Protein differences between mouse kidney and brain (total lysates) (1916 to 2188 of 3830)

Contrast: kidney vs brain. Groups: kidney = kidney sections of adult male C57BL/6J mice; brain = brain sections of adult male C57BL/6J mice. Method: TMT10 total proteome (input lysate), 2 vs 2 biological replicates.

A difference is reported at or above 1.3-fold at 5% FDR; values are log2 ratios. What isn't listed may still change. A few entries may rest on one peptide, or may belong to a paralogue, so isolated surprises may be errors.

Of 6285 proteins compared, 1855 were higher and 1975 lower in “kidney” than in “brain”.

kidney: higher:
Gene,Accession,Name,Log2 ratio,Replicates agreeing
Dglucy,E9QMK9,Protein 9030617O03Rik,+1.2,2/2
Galt,A2AMS2,Galactose-1-phosphate uridylyltransferase,+1.2,2/2
Pth1r,A0A0G2JE85,Parathyroid hormone/parathyroid hormone-related peptide receptor,+1.2,2/2
Egf,P01132,Pro-epidermal growth factor,+1.2,2/2
Crip1,A0A0G2JEK2,Cysteine-rich protein 1,+1.2,2/2
Sdha,Q8K2B3,"Succinate dehydrogenase [ubiquinone] flavoprotein subunit, mitochondrial",+1.2,2/2
Ttc38,A3KMP2,Tetratricopeptide repeat protein 38,+1.2,2/2
Ciao1,G3UYR5,Probable cytosolic iron-sulfur protein assembly protein CIAO1,+1.2,2/2
Etfb,Q9DCW4,Electron transfer flavoprotein subunit beta,+1.2,2/2
Rpl35,Q6ZWV7,Large ribosomal subunit protein uL29,+1.2,2/2
Prps2,Q9CS42,Ribose-phosphate pyrophosphokinase 2,+1.2,2/2
Aebp1,Q640N1,Adipocyte enhancer-binding protein 1,+1.2,2/2
Hist2h4,B2RTM0,Histone H4,+1.2,2/2
Stra6l,Q9DBN1,Stimulated by retinoic acid gene 6 protein-like,+1.2,2/2
Ptgr2,Q3TXN1,Prostaglandin reductase 2,+1.2,2/2
Lmcd1,Q3TVW6,LIM and cysteine-rich domains 1,+1.2,2/2
Ddx46,Q569Z5,Probable ATP-dependent RNA helicase DDX46,+1.2,2/2
Tmco4,Q91WU4,Transmembrane and coiled-coil domain-containing protein 4,+1.2,2/2
Aifm2,Q8BUE4,Ferroptosis suppressor protein 1,+1.2,2/2
Fcho2,F6RG68,F-BAR domain only protein 2,+1.2,2/2
Nectin3,Q9JLB9,Nectin-3,+1.2,2/2
Acad9,Q8JZN5,"Complex I assembly factor ACAD9, mitochondrial",+1.2,2/2
Ccdc58,E9Q4B5,Coiled-coil domain-containing protein 58,+1.2,2/2
Txndc12,Q9CQU0,Thioredoxin domain-containing protein 12,+1.2,2/2
Gsr,P47791,"Glutathione reductase, mitochondrial",+1.2,2/2
Hm13,Q9D8V0,Signal peptide peptidase,+1.2,2/2
Itih2,G3X977,"Inter-alpha trypsin inhibitor, heavy chain 2",+1.2,2/2
Slc25a42,Q8R0Y8,Mitochondrial coenzyme A transporter SLC25A42,+1.2,2/2
Prodh,Q9WU79,"Proline dehydrogenase 1, mitochondrial",+1.2,2/2
Amdhd2,Q8JZV7,N-acetylglucosamine-6-phosphate deacetylase,+1.2,2/2
Sec61a1,P61620,Protein transport protein Sec61 subunit alpha isoform 1,+1.2,2/2
Serpina3m,Q03734,Serine protease inhibitor A3M,+1.2,2/2
Aldh1l1,Q8R0Y6,Cytosolic 10-formyltetrahydrofolate dehydrogenase,+1.2,2/2
Nudt12,Q9DCN1,NAD-capped RNA hydrolase NUDT12,+1.2,2/2
Folh1,O35409,Glutamate carboxypeptidase 2,+1.2,2/2
Dmac1,Q9CQ00,Distal membrane-arm assembly complex protein 1,+1.2,2/2
Fmo2,Q8K2I3,Dimethylaniline monooxygenase [N-oxide-forming] 2,+1.2,2/2
Igf2r,Q07113,Cation-independent mannose-6-phosphate receptor,+1.2,2/2
Gm561,Q3V460,"Gene model 561, (NCBI)",+1.2,2/2
Grhpr,Q3T9Z2,Glyoxylate reductase/hydroxypyruvate reductase,+1.2,2/2
Mrpl38,Q8K2M0,Large ribosomal subunit protein mL38,+1.2,2/2
Etfa,Q99LC5,"Electron transfer flavoprotein subunit alpha, mitochondrial",+1.2,2/2
Gc,P21614,Vitamin D-binding protein,+1.2,2/2
Cox15,Q8BJ03,Heme A synthase COX15,+1.2,2/2
Phc3,B7ZNA5,Phc3 protein,+1.2,2/2
Bckdha,Q3U3J1,"2-oxoisovalerate dehydrogenase subunit alpha, mitochondrial",+1.2,2/2
Slc29a1,E9PXM6,Equilibrative nucleoside transporter 1,+1.2,2/2
Arhgef28,P97433,Rho guanine nucleotide exchange factor 28,+1.2,2/2
Mpp1,A2AN84,55 kDa erythrocyte membrane protein,+1.2,2/2
Crat,H7BX88,Carnitine O-acetyltransferase,+1.2,2/2
Pctp,P53808,Phosphatidylcholine transfer protein,+1.2,2/2
Vma22,Q8VE99,Vacuolar ATPase assembly protein VMA22,+1.2,2/2
Iap,P03975,IgE-binding protein,+1.2,2/2
Afmid,Q8K4H1,Kynurenine formamidase,+1.2,2/2
Rtraf,Q4VA29,"RNA transcription, translation and transport factor protein",+1.2,2/2
St8sia1,Q64687,"Alpha-N-acetylneuraminide alpha-2,8-sialyltransferase",+1.2,2/2
Hspa9,P38647,"Stress-70 protein, mitochondrial",+1.2,2/2
Tpm3,E9Q7Q3,Tropomyosin alpha-3 chain,+1.2,2/2
Txn,P10639,Thioredoxin,+1.2,2/2
Man1a1,P45700,"Mannosyl-oligosaccharide 1,2-alpha-mannosidase IA",+1.2,2/2
Tuba1c,P68373,Tubulin alpha-1C chain,+1.2,2/2
Pigr,O70570,Polymeric immunoglobulin receptor,+1.2,2/2
Vcl,Q64727,Vinculin,+1.2,2/2
Grpel1,Q99LP6,"GrpE protein homolog 1, mitochondrial",+1.1,2/2
Tjp3,Q921G9,Tight junction protein 3,+1.1,2/2
Lmo7,E9PYF4,Protein Lmo7,+1.1,2/2
Acsf3,Q3URE1,"Malonate--CoA ligase ACSF3, mitochondrial",+1.1,2/2
Pacsin2,Q3TDA7,"Protein kinase C and casein kinase substrate in neurons 2, isoform CRA_a",+1.1,2/2
Cyp2d26,A0A0R4IZY2,Cytochrome P450 2D26,+1.1,2/2
Eif1a,Q4FJR7,Eif1a protein,+1.1,2/2
Fmnl3,D3Z7A7,Formin-like protein 3,+1.1,2/2
Cdh5,P55284,Cadherin-5,+1.1,2/2
Znf655,Q9CZP3,Zinc finger protein 655,+1.1,2/2
Dtnb,G3UYK9,Dystrobrevin beta,+1.1,2/2
Ivns1abp,Q920Q8,Influenza virus NS1A-binding protein homolog,+1.1,2/2
Sfxn1,Q99JR1,Sideroflexin-1,+1.1,2/2
Ddx21,Q9JIK5,Nucleolar RNA helicase 2,+1.1,2/2
Tcn2,O88968,Transcobalamin-2,+1.1,2/2
Pkn2,G3UXH4,Serine/threonine-protein kinase N2,+1.1,2/2
Mocos,Q14CH1,Molybdenum cofactor sulfurase,+1.1,2/2
Ppt2,E9PVM9,Lysosomal thioesterase PPT2,+1.1,2/2
Timm23,Q9CXU4,Mitochondrial import inner membrane translocase subunit TIM23,+1.1,2/2
Ptpn13,G5E8B1,"Protein tyrosine phosphatase, non-receptor type 13",+1.1,2/2
Zc3h4,Q6ZPZ3,Zinc finger CCCH domain-containing protein 4,+1.1,2/2
Ctage5,E9Q3S2,cTAGE family member 5,+1.1,2/2
Hba-a1,Q91VB8,Alpha globin 1,+1.1,2/2
Dnaja3,Q99M87,"DnaJ homolog subfamily A member 3, mitochondrial",+1.1,2/2
Echs1,Q8BH95,"Enoyl-CoA hydratase, mitochondrial",+1.1,2/2
Kng1,A0A0R4J038,Kininogen-1,+1.1,2/2
Sft2d2,A0A0A6YX21,Vesicle transport protein SFT2B,+1.1,2/2
Derl2,Q3U957,Derlin,+1.1,2/2
H1-4,P43274,Histone H1.4,+1.1,2/2
Gcat,O88986,"2-amino-3-ketobutyrate coenzyme A ligase, mitochondrial",+1.1,2/2
Osbpl8,B9EJ86,Oxysterol-binding protein-related protein 8,+1.1,2/2
Tmem184a,G3X923,Transmembrane protein 184A,+1.1,2/2
Upb1,Q3UEK4,Beta-ureidopropionase,+1.1,2/2
Mup8,A2AKN8,Major urinary protein 5,+1.1,2/2
Odr4,A0A0A0MQB0,Protein BC003331,+1.1,2/2
Lemd2,Q6DVA0,LEM domain-containing protein 2,+1.1,2/2
Slc43a3,A2AVZ9,Equilibrative nucleobase transporter 1,+1.1,2/2
Safb2,Q80YR5,Scaffold attachment factor B2,+1.1,2/2
Farp2,Q91VS8,"FERM, ARHGEF and pleckstrin domain-containing protein 2",+1.1,2/2
Fkbp5,Q4FJN2,FK506 binding protein 5,+1.1,2/2
Acot13,Q4VA32,Acyl-coenzyme A thioesterase 13,+1.1,2/2
Rab32,Q0PD23,"RAB32, member RAS oncogene family",+1.1,2/2
G0s2,Q545U0,G0/G1 switch protein 2,+1.1,2/2
Ptgs1,P22437,Prostaglandin G/H synthase 1,+1.1,2/2
Rpn1,Q91YQ5,Dolichyl-diphosphooligosaccharide--protein glycosyltransferase subunit 1,+1.1,2/2
Inhca,D3YY36,Protein 1300017J02Rik,+1.1,2/2
Gfm1,Q8K0D5,"Elongation factor G, mitochondrial",+1.1,2/2
Plg,P20918,Plasminogen,+1.1,2/2
Mvd,Q3UYC1,Diphosphomevalonate decarboxylase,+1.1,2/2
Tmem135,Q9CYV5,Transmembrane protein 135,+1.1,2/2
Pex6,Q99LC9,Peroxisomal ATPase PEX6,+1.1,2/2
Eif3c,Q8R1B4,Eukaryotic translation initiation factor 3 subunit C,+1.1,2/2
Tmem109,Q3UBX0,Voltage-gated monoatomic cation channel TMEM109,+1.1,2/2
Klkb1,P26262,Plasma kallikrein,+1.1,2/2
Mug1,P28665,Murinoglobulin-1,+1.1,2/2
Flvcr2,Q91X85,Choline/ethanolamine transporter FLVCR2,+1.1,2/2
Actn4,E9Q2W9,Alpha-actinin-4,+1.1,2/2
Pxdn,Q3UQ28,Peroxidasin homolog,+1.1,2/2
Cabs1,Q8C633,Calcium-binding and spermatid-specific protein 1,+1.1,2/2
Itih5,Q8BJD1,Inter-alpha-trypsin inhibitor heavy chain H5,+1.1,2/2
Slc30a7,Q9JKN1,Zinc transporter 7,+1.1,2/2
Fhl1,A2AEX6,Four and a half LIM domains protein 1,+1.1,2/2
Ripk1,Q60855,Receptor-interacting serine/threonine-protein kinase 1,+1.1,2/2
Orm2,P07361,Alpha-1-acid glycoprotein 2,+1.1,2/2
Ndufs5,Q99LY9,NADH dehydrogenase [ubiquinone] iron-sulfur protein 5,+1.1,2/2
Pik3c2a,F8VPL2,Phosphatidylinositol 4-phosphate 3-kinase C2 domain-containing subunit alpha,+1.1,2/2
Rab8a,P55258,Ras-related protein Rab-8A,+1.1,2/2
Acadl,A0A0R4J083,"Long-chain-specific acyl-CoA dehydrogenase, mitochondrial",+1.1,2/2
Rpl13a,P19253,Large ribosomal subunit protein uL13,+1.1,2/2
A0A140T8T3,A0A140T8T3,Protein Rps18-ps3,+1.1,2/2
Pex1,Q5BL07,Peroxisomal ATPase PEX1,+1.1,2/2
Tbc1d2b,Q3U0J8,TBC1 domain family member 2B,+1.1,2/2
Ddt,O35215,D-dopachrome decarboxylase,+1.1,2/2

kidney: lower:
Gene name,Protein id,Description,Log2 ratio,Replicates agreeing
Nebl,Q9DC07,LIM zinc-binding domain-containing Nebulette,-1.6,2/2
Dnajb2,Q9QYI5,DnaJ homolog subfamily B member 2,-1.6,2/2
Sncg,Q5GQ64,Gamma-synuclein,-1.6,2/2
Arnt2,Q61324,Aryl hydrocarbon receptor nuclear translocator 2,-1.6,2/2
Srpk2,A0A0R4J124,SRSF protein kinase 2,-1.6,2/2
Pdlim1,O70400,PDZ and LIM domain protein 1,-1.6,2/2
Arhgef33,Q8BW86,Rho guanine nucleotide exchange factor 33,-1.6,2/2
Lancl2,F6RJV6,LanC-like protein 2,-1.6,2/2
Pitpnc1,A0A0A0MQ88,Cytoplasmic phosphatidylinositol transfer protein 1,-1.6,2/2
Ywhaz,P63101,14-3-3 protein zeta/delta,-1.6,2/2
Otub1,D3YWF6,Ubiquitin thioesterase OTUB1,-1.6,2/2
Ppp2r1a,Q76MZ3,Serine/threonine-protein phosphatase 2A 65 kDa regulatory subunit A alpha isoform,-1.6,2/2
Rabep1,O35551,Rab GTPase-binding effector protein 1,-1.6,2/2
Phlda1,Q62392,Pleckstrin homology-like domain family A member 1,-1.6,2/2
Tigd4,Q8BUZ3,Tigger transposable element-derived protein 4,-1.6,2/2
Nudt18,Q3U2V3,8-oxo-dGDP phosphatase NUDT18,-1.6,2/2
Slc41a3,G3X937,Solute carrier family 41 member 3,-1.6,2/2
Cds1,P98191,Phosphatidate cytidylyltransferase 1,-1.6,2/2
Vangl2,D3YY75,"Vang-like 2 (Van gogh, Drosophila), isoform CRA_b",-1.6,2/2
Epn1,Q80VP1,Epsin-1,-1.6,2/2
Rhog,P84096,Rho-related GTP-binding protein RhoG,-1.5,2/2
Prex2,Q3LAC4,"Phosphatidylinositol 3,4,5-trisphosphate-dependent Rac exchanger 2 protein",-1.5,2/2
Nat14,A0A140LHW7,N-acetyltransferase 14,-1.5,2/2
Akap12,Q9WTQ5,A-kinase anchor protein 12,-1.5,2/2
Neo1,E9QK04,Neogenin,-1.5,2/2
Pcdh1,F7BJK1,Protein Pcdh1,-1.5,2/2
Avl9,Q80U56,Late secretory pathway protein AVL9 homolog,-1.5,2/2
Ddx19b,Q8BZY3,Protein Ddx19b,-1.5,2/2
Rubcn,Q80U62,Run domain Beclin-1-interacting and cysteine-rich domain-containing protein,-1.5,2/2
Grb2,B1AT92,Growth factor receptor-bound protein 2,-1.5,2/2
Rnmt,Q9D0L8,mRNA cap guanine-N(7) methyltransferase,-1.5,2/2
Hpn,E9Q5P0,Serine protease hepsin,-1.5,2/2
Tenm2,A0A0A0MQ92,Teneurin-2,-1.5,2/2
Jakmip1,D3Z4U5,Janus kinase and microtubule-interacting protein 1,-1.5,2/2
Bod1l,E9Q6J5,Biorientation of chromosomes in cell division protein 1-like 1,-1.5,2/2
Map7d2,A2AG50,MAP7 domain-containing protein 2,-1.5,2/2
Sfxn4,D6RHK7,Sideroflexin-4,-1.5,2/2
Elmod1,E9Q0K9,ELMO domain-containing protein 1,-1.5,2/2
Oprl1,B0R0C0,Nociceptin receptor,-1.5,2/2
Plcg1,A2A4A6,Phosphoinositide phospholipase C,-1.5,2/2
Twf2,Q9Z0P5,Twinfilin-2,-1.5,2/2
Slc4a7,F8VQC9,Anion exchange protein,-1.5,2/2
Itpr1,P11881,"Inositol 1,4,5-trisphosphate-gated calcium channel ITPR1",-1.5,2/2
Ppp2r5c,Q60996,Serine/threonine-protein phosphatase 2A 56 kDa regulatory subunit gamma isoform,-1.5,2/2
Tsr2,H7BWY8,Pre-rRNA-processing protein TSR2 homolog,-1.5,2/2
Wasf3,Q8VHI6,Actin-binding protein WASF3,-1.5,2/2
Actn3,O88990,Alpha-actinin-3,-1.5,2/2
Homer3,J3QQ00,Homer protein homolog 3,-1.5,2/2
Them6,Q80ZW2,Protein THEM6,-1.5,2/2
Hk1,G3UVV4,"Hexokinase 1, isoform CRA_f",-1.5,2/2
Tars3,Q8BLY2,"Threonine--tRNA ligase 2, cytoplasmic",-1.5,2/2
Asns,Q61024,Asparagine synthetase [glutamine-hydrolyzing],-1.5,2/2
Ptpn4,Q9WU22,Tyrosine-protein phosphatase non-receptor type 4,-1.5,2/2
Epn3,Q91W69,Epsin-3,-1.5,2/2
Abi2,A0A087WRS3,Abl interactor 2,-1.5,2/2
Lin7a,Q8JZS0,Protein lin-7 homolog A,-1.5,2/2
Bcr,Q6PAJ1,Breakpoint cluster region protein,-1.5,2/2
Clcn2,A9C437,Chloride channel protein,-1.5,2/2
Mical3,Q8CJ19,[F-actin]-monooxygenase MICAL3,-1.5,2/2
Elovl5,D3Z0Z6,Elongation of very long chain fatty acids protein,-1.5,2/2
Npc1,O35604,NPC intracellular cholesterol transporter 1,-1.5,2/2
Npepps,Q11011,Puromycin-sensitive aminopeptidase,-1.5,2/2
Rit2,P70425,GTP-binding protein Rit2,-1.5,2/2
Elmo2,Q8BHL5,Engulfment and cell motility protein 2,-1.5,2/2
Rptor,A2ACM0,Regulatory-associated protein of mTOR,-1.5,2/2
Qki,Q9QYS9,KH domain-containing RNA-binding protein QKI,-1.5,2/2
Clip3,B9EHT4,CAP-Gly domain-containing linker protein 3,-1.5,2/2
Prxl2b,Q9DB60,Prostamide/prostaglandin F synthase,-1.5,2/2
Dtd1,Q9DD18,D-aminoacyl-tRNA deacylase 1,-1.5,2/2
Sept11,A0A0J9YTY0,Septin-11,-1.5,2/2
Bmpr2,O35607,Bone morphogenetic protein receptor type-2,-1.5,2/2
Celsr2,Q9R0M0,Cadherin EGF LAG seven-pass G-type receptor 2,-1.5,2/2
Src,P05480,Proto-oncogene tyrosine-protein kinase Src,-1.5,2/2
Jam2,Q9JI59,Junctional adhesion molecule B,-1.5,2/2
Cdk17,Q8K0D0,Cyclin-dependent kinase 17,-1.5,2/2
Aldh1a1,P24549,Aldehyde dehydrogenase 1A1,-1.5,2/2
Hdac5,B7ZDF5,Histone deacetylase,-1.5,2/2
Nos1,F8WGF2,"Nitric oxide synthase, brain",-1.5,2/2
Wdr41,Q3UDP0,WD repeat-containing protein 41,-1.5,2/2
Bcas3,B1AR74,Breast carcinoma-amplified sequence 3 homolog,-1.5,2/2
Sgta,Q8BJU0,Small glutamine-rich tetratricopeptide repeat-containing protein alpha,-1.5,2/2
Git1,Q5F258,ARF GTPase-activating protein GIT1,-1.5,2/2
Ckap5,A0A0R4J0K2,Cytoskeleton-associated protein 5,-1.5,2/2
Strn,O55106,Striatin,-1.5,2/2
Zdhhc9,P59268,Palmitoyltransferase ZDHHC9,-1.5,2/2
Acsl3,Q9CZW4,Fatty acid CoA ligase Acsl3,-1.5,2/2
Adissp,F8WIU1,Protein 1700037H04Rik,-1.5,2/2
Cttnbp2nl,A0A0G2JFS0,CTTNBP2 N-terminal-like protein,-1.5,2/2
Cdh2,D3YYT0,Cadherin-2,-1.5,2/2
Ppp2r2a,Q3TT94,Serine/threonine-protein phosphatase 2A 55 kDa regulatory subunit B,-1.5,2/2
Prps1l1,Q8C5R8,Protein Prps1l1,-1.5,2/2
Srgap2,Q91Z67,SLIT-ROBO Rho GTPase-activating protein 2,-1.4,2/2
Ppp2r5d,Q91V89,Protein Ppp2r5d,-1.4,2/2
C1qc,Q02105,Complement C1q subcomponent subunit C,-1.4,2/2
Eml1,D6RII3,Echinoderm microtubule-associated protein-like 1,-1.4,2/2
Rab31,Q3TXV4,"RAB31, member RAS oncogene family",-1.4,2/2
Dip2a,D3Z7D3,Disco-interacting protein 2 homolog A,-1.4,2/2
Unc5a,Q8K1S4,Netrin receptor UNC5A,-1.4,2/2
Sparc,P07214,SPARC,-1.4,2/2
Lancl1,B2KGR2,LanC-like protein 1,-1.4,2/2
Bri3bp,Q8BXV2,BRI3-binding protein,-1.4,2/2
Atg2b,Q80XK6,Autophagy-related protein 2 homolog B,-1.4,2/2
Atp9a,A2AQC3,Phospholipid-transporting ATPase,-1.4,2/2
Unc5c,O08747,Netrin receptor UNC5C,-1.4,2/2
Flot2,Q5SS83,"Flotillin 2, isoform CRA_a",-1.4,2/2
Rb1cc1,F7CC56,RB1-inducible coiled-coil protein 1,-1.4,2/2
Stk38l,Q7TSE6,Serine/threonine-protein kinase 38-like,-1.4,2/2
Tsc22d1,D3Z0V7,TSC22 domain family protein 1,-1.4,2/2
Csnk1e,Q9JMK2,Casein kinase I isoform epsilon,-1.4,2/2
Ephb2,P54763,Ephrin type-B receptor 2,-1.4,2/2
Mboat2,Q8R3I2,Membrane-bound glycerophospholipid O-acyltransferase 2,-1.4,2/2
RO60,O08848,RNA-binding protein Ro60,-1.4,2/2
Rabgef1,Q9JM13,Rab5 GDP/GTP exchange factor,-1.4,2/2
Ssh2,A0A0R4J2A0,Protein phosphatase Slingshot homolog 2,-1.4,2/2
Slc25a23,Q6GQS1,Mitochondrial adenyl nucleotide antiporter SLC25A23,-1.4,2/2
Myadm,O35682,Myeloid-associated differentiation marker,-1.4,2/2
Zer1,Q80ZJ6,Protein zer-1 homolog,-1.4,2/2
Lrsam1,Q80ZI6,E3 ubiquitin-protein ligase LRSAM1,-1.4,2/2
Dennd11,A0A0J9YTZ0,Protein E330009J07Rik,-1.4,2/2
Epm2aip1,Q8VEH5,EPM2A-interacting protein 1,-1.4,2/2
Cd200,E9PZI9,OX-2 membrane glycoprotein,-1.4,2/2
Maoa,Q64133,Amine oxidase [flavin-containing] A,-1.4,2/2
Dyrk1a,A1L341,Dual-specificity tyrosine-phosphorylation-regulated kinase 1A,-1.4,2/2
Elavl2,B1AXZ0,ELAV-like protein,-1.4,2/2
Map2k7,Q8CE90,Dual specificity mitogen-activated protein kinase kinase 7,-1.4,2/2
Nif3l1,Q9EQ80,NIF3-like protein 1,-1.4,2/2
Pcdh7,A0A0A6YY83,Protein Pcdh7,-1.4,2/2
Rims2,D9HP81,Regulating synaptic membrane exocytosis 2,-1.4,2/2
Rgs7,A0A0A6YW36,Regulator of G-protein-signaling 7,-1.4,2/2
Pfkl,P12382,"ATP-dependent 6-phosphofructokinase, liver type",-1.4,2/2
Ogfod1,D3YTU2,Prolyl 3-hydroxylase OGFOD1,-1.4,2/2
Cdk16,Q04735,Cyclin-dependent kinase 16,-1.4,2/2
Rcn2,Q8BP92,Reticulocalbin-2,-1.4,2/2
Slc38a2,Q8CFE6,Sodium-coupled neutral amino acid symporter 2,-1.4,2/2
Tbce,Q8CIV8,Tubulin-specific chaperone E,-1.4,2/2
Srm,Q543H0,Spermidine synthase,-1.4,2/2
Inpp4b,E9PVM1,"Type II inositol 3,4-bisphosphate 4-phosphatase",-1.4,2/2